Homo sapiens LRRC8C (Volume-regulated anion channel subunit LRRC8C) [Q8TDW0] (entries 1 to 165 of 331)

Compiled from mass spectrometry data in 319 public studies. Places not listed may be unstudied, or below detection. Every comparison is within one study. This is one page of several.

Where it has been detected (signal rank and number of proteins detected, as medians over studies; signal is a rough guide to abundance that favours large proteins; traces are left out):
• THP-1 macrophages (Homo sapiens with Vaccinia virus): no. 680 of 7200 (1 study)
• interventricular septum: no. 710 of 5400 (1 study)
• urothelial cells (Homo sapiens with BK polyomavirus): no. 1400 of 7500 (1 study)
• urothelial cells: no. 1500 of 7500 (1 study)
• aortic smooth muscle cells: no. 1300 of 5300 (1 study)
• liver sinusoidal endothelial cells: no. 1500 of 6800 (1 study)
• TIG-3 cells: no. 1500 of 6700 (1 study)
• fibroblasts (Homo sapiens with Human betaherpesvirus 5): no. 1600 of 6900 (1 study)
• ML-2 cells: no. 1500 of 5800 (1 study)
• THP-1 cells (Homo sapiens with Semliki Forest virus): no. 1400 of 4900 (1 study)
• HBLAK cells: no. 1000 of 2400 (1 study)
• N/TERT-1 keratinocytes: no. 1700 of 6900 (1 study)
• Mono-Mac-6 cells: no. 1600 of 6000 (1 study)
• CD4+ T cells: no. 1900 of 7700 (2 studies, 1100 to 2700)
• NALM-6 cells: no. 2000 of 8100 (1 study)
• MV4-11 cells: no. 1800 of 6300 (6 studies, 1200 to 3000)
• endothelial cells: no. 1500 of 4300 (1 study)
• THP-1 cells (Homo sapiens with Mycobacterium marinum): no. 1300 of 3100 (1 study)
• soleus muscle: no. 1800 of 5800 (1 study)
• MOLM-13 cells: no. 2100 of 7600 (2 studies, 1600 to 2500)
• THP-1 cells: no. 1800 of 5500 (14 studies, middle half 1300 to 2700)
• EOL-1 cells: no. 1900 of 5900 (1 study)
• iPSC-derived macrophages: no. 2400 of 9100 (1 study)
• temporal artery: no. 1600 of 4200 (1 study)
• THP-1 macrophages: no. 1900 of 5500 (7 studies, 790 to 2900)
• MM6 cells: no. 2000 of 5900 (1 study)
• renal proximal tubular epithelial cells (Homo sapiens with BK polyomavirus): no. 2200 of 7500 (1 study)
• KYSE-270 cells: no. 2400 of 8300 (1 study)
• SU.86.86 cells: no. 2300 of 7900 (1 study)
• KBM-7 cells: no. 2300 of 7500 (1 study)
• SKM-1 cells: no. 2100 of 6000 (1 study)
• CD8+ T cell clones: no. 1500 of 2800 (1 study)
• substantia nigra: no. 1100 of 1600 (1 study)
• T cells: no. 1800 of 4400 (5 studies, 1600 to 2500)
• brain microvascular endothelial cells: no. 1900 of 4900 (5 studies, 1500 to 2400)
• iPSC-derived microglia: no. 2300 of 6700 (2 studies, 1600 to 3000)
• MRC-5 cells (Homo sapiens with Simian adenovirus Y25 with Severe acute respiratory syndrome coronavirus 2): no. 2200 of 5900 (1 study)
• endothelial colony forming cells: no. 2600 of 8300 (1 study)
• fibroblasts: no. 2500 of 7300 (3 studies, 1900 to 4300)
• renal proximal tubular epithelial cells: no. 2500 of 7500 (1 study)
• aortic endothelial cells: no. 2300 of 6100 (2 studies, 1200 to 3300)
• blood outgrowth endothelial cells: no. 2700 of 8300 (1 study)
• MRC-5 cells: no. 2300 of 5900 (1 study)
• COR-L24 cells: no. 2800 of 8500 (1 study)
• OCI-AML2 cells: no. 2400 of 6100 (1 study)
• monocyte-derived dendritic cells: no. 1400 of 2100 (1 study)
• Hs 578T cells: no. 2400 of 5800 (1 study)
• Ewing sarcoma cells: no. 2700 of 7300 (1 study)
• CD8+ CAR-T cells: no. 2600 of 6400 (1 study)
• HFFF-TERT fibroblasts (Homo sapiens with human cytomegalovirus): no. 2400 of 5800 (1 study)
• HFE145 cells: no. 1600 of 2400 (1 study)
• liver: no. 2500 of 5800 (2 studies, 2200 to 2800)
• pancreatic cancer cells: no. 2700 of 7000 (2 studies, 2300 to 3200)
• UM-UC-3 cells: no. 2100 of 4100 (2 studies, 1300 to 2900)
• HUVEC: no. 2800 of 7500 (4 studies, 2200 to 3300)
• lung microvascular endothelial cells: no. 2200 of 4600 (1 study)
• cardiac endothelial cells: no. 3000 of 8400 (1 study)
• OCI-AML5 cells: no. 2600 of 5900 (1 study)
• occipital artery: no. 2200 of 4200 (1 study)
• prostate cancer organoids: no. 2800 of 7100 (1 study)
• kidney endothelial cells: no. 3100 of 8500 (1 study)
• Kasumi-1 cells: no. 2600 of 5900 (1 study)
• umbilical vein endothelial cells: no. 2700 of 5900 (3 studies, 1800 to 2800)
• CuFi-5 cells: no. 2100 of 3700 (1 study)
• CD4+ CAR-T cells: no. 2500 of 5100 (1 study)
• granulosa cells: no. 2400 of 4600 (1 study)
• Flp-In T-REx 293 cells: no. 3200 of 8300 (1 study)
• 451Lu cells: no. 2200 of 4000 (1 study)
• OCI-AML3 cells: no. 2400 of 4300 (3 studies, 1200 to 2600)
• dermal microvascular endothelial cells: no. 2900 of 6700 (2 studies, 1500 to 4300)
• lung endothelial cells: no. 3300 of 8500 (1 study)
• limbal epithelial stem cells: no. 2300 of 4100 (1 study)
• HT-1080 cells: no. 3300 of 8500 (2 studies, 2800 to 3900)
• HFFF2 cells (Homo sapiens with Human betaherpesvirus 5): no. 3000 of 6800 (1 study)
• RKO cells: no. 3100 of 7000 (3 studies, 2200 to 4500)
• brain endothelial cells: no. 3400 of 8500 (1 study)
• pleura: no. 2800 of 5500 (1 study)
• NB4 cells: no. 2900 of 6000 (1 study)
• OVCAR-8 cells: no. 3000 of 6600 (1 study)
• T24 cells: no. 3400 of 7700 (2 studies, 3200 to 3500)
• OKF6/TERT1 cells: no. 2500 of 4100 (1 study)
• placenta barrier model: no. 3300 of 7000 (1 study)
• bile duct: no. 2600 of 4600 (1 study)
• BLM cells: no. 3400 of 7700 (1 study)
• LM2 cells: no. 3400 of 7400 (1 study)
• AML cells: no. 3000 of 6000 (3 studies, 1100 to 3900)
• keratinocytes: no. 2500 of 4000 (1 study)
• SD-1 cells: no. 3000 of 5700 (1 study)
• breast: no. 3400 of 7300 (1 study)
• skin: no. 2900 of 5400 (1 study)
• BJ-5ta cells: no. 3200 of 6400 (1 study)
• liver endothelial cells: no. 3700 of 8400 (1 study)
• iPSC-derived endothelial cells: no. 3300 of 6700 (1 study)
• proximal tubular epithelial cells: no. 3200 of 6400 (1 study)
• 1BR3-hTERT cells: no. 3500 of 7400 (1 study)
• IMR-90 cells: no. 3500 of 7500 (1 study)
• cancer-associated fibroblasts: no. 3300 of 6400 (1 study)
• PSN1 cells: no. 3900 of 8900 (1 study)
• HL-60 cells: no. 3200 of 5700 (3 studies, 1600 to 3400)
• peripheral blood mononuclear cells: no. 3300 of 6100 (2 studies, 2600 to 4000)
• N/TERT keratinocytes: no. 2900 of 4700 (1 study)
• SIG-M5 cells: no. 3200 of 5800 (1 study)
• EA.hy926 cells: no. 3700 of 7900 (2 studies, 3600 to 3800)
• NCI-H1568 cells: no. 3600 of 7200 (1 study)
• microglia: no. 3600 of 7200 (1 study)
• MUTZ-3 cells: no. 2700 of 4200 (1 study)
• cholangiocytes: no. 3700 of 7500 (1 study)
• coronary artery endothelial cells: no. 3000 of 4800 (1 study)
• U1 cells (Homo sapiens with Human immunodeficiency virus 1): no. 3400 of 6400 (1 study)
• LPS141 cells: no. 3500 of 6600 (1 study)
• cultured cancer cells: no. 3900 of 8300 (1 study)
• 1321N1 cells: no. 4500 of 11000 (1 study)
• PL-21 cells: no. 3300 of 5700 (1 study)
• bone marrow mesenchymal stem cells: no. 3600 of 7100 (1 study)
• IGROV1 cells: no. 3100 of 5200 (1 study)
• QBI-293 cells: no. 3600 of 7000 (1 study)
• HAP1 cells: no. 3900 of 7800 (4 studies, 3100 to 5700)
• U937 cells: no. 3700 of 6800 (2 studies, 3000 to 4300)
• HFF-1 cells (Homo sapiens with Human betaherpesvirus 5): no. 3200 of 5100 (1 study)
• dermal lymphatic endothelial cells: no. 3000 of 4600 (1 study)
• PC-3 cells: no. 4100 of 8300 (2 studies, 3700 to 4400)
• peripheral blood leukemia cells: no. 3400 of 5600 (3 studies, 2700 to 3600)
• SEM cells: no. 4000 of 8100 (1 study)
• U2OS cells: no. 3900 of 7600 (7 studies, 1700 to 5800)
• organotypic epidermis: no. 3700 of 6700 (1 study)
• HaCaT cells (Homo sapiens with Human alphaherpesvirus 1): no. 3700 of 6600 (1 study)
• K562 cells: no. 4000 of 7700 (5 studies, 3600 to 5300)
• memory T cells: no. 3500 of 5500 (1 study)
• T-REx-293 cells: no. 4400 of 8900 (1 study)
• monocyte-derived macrophages: no. 3600 of 5800 (3 studies, 2000 to 3800)
• mesenchymal stem cells: no. 3700 of 6300 (1 study)
• A431 cells: no. 4300 of 7900 (1 study)
• HFFF-TERT fibroblasts: no. 3800 of 6400 (2 studies, 3800 to 3900)
• synovial membrane: no. 4000 of 7000 (1 study)
• A549 cells: no. 4000 of 6800 (8 studies, middle half 3700 to 4200)
• CD4+CCR6+ T cells: no. 3400 of 5000 (1 study)
• giant cell tumor of bone cells: no. 4100 of 7000 (1 study)
• MM.1S cells: no. 3700 of 5900 (3 studies, 1300 to 4900)
• A549 cells (Homo sapiens with Human adenovirus C serotype 5): no. 3700 of 5600 (1 study)
• GAMG cells: no. 4000 of 6600 (1 study)
• SK-MEL-28 cells: no. 5100 of 11000 (1 study)
• peripheral blood AML blasts: no. 3700 of 5500 (1 study)
• adrenal gland: no. 4100 of 6900 (2 studies, 3900 to 4300)
• heart left ventricle: no. 4100 of 6800 (2 studies, 3000 to 5200)
• A549 cells (Homo sapiens with Simian adenovirus Y25 with Severe acute respiratory syndrome coronavirus 2): no. 4000 of 6400 (1 study)
• hepatic stellate cells: no. 4000 of 6400 (1 study)
• myocardium: no. 3900 of 6000 (1 study)
• HT-29 cells: no. 4800 of 9100 (3 studies, 3300 to 6700)
• HCT116 cells: no. 4500 of 8000 (6 studies, 1200 to 6100)
• hTERT RPE-1 cells: no. 4500 of 7800 (2 studies, 4100 to 4800)
• fibroblasts (Homo sapiens with Murine respirovirus): no. 4300 of 7300 (1 study)
• PANC-1 cells: no. 4300 of 7200 (4 studies, 3700 to 4800)
• SH-SY5Y cells: no. 4500 of 8000 (10 studies, middle half 4000 to 5200)
• osteosarcoma cells: no. 4300 of 7100 (1 study)
• MCF10A cells: no. 4400 of 7400 (3 studies, 3700 to 5300)
• foreskin fibroblasts: no. 4400 of 7200 (1 study)
• PEO1 cells: no. 4100 of 6300 (1 study)
• glioblastoma cells: no. 4800 of 8700 (2 studies, 4000 to 5600)
• HEK293T cells: no. 4300 of 7100 (15 studies, middle half 3000 to 5200)
• A375 cells: no. 4700 of 8100 (3 studies, 4000 to 5200)
• MDA-MB-231 cells: no. 4200 of 6400 (7 studies, 1800 to 5800)
• HFFF-TERT fibroblasts (Homo sapiens with Vaccinia virus): no. 4300 of 6900 (2 studies, 3300 to 5400)
• prefrontal cortex: no. 4800 of 8500 (1 study)
• HEK293 cells: no. 4400 of 7200 (15 studies, middle half 3800 to 4800)
• OV231 cells: no. 4400 of 7200 (1 study)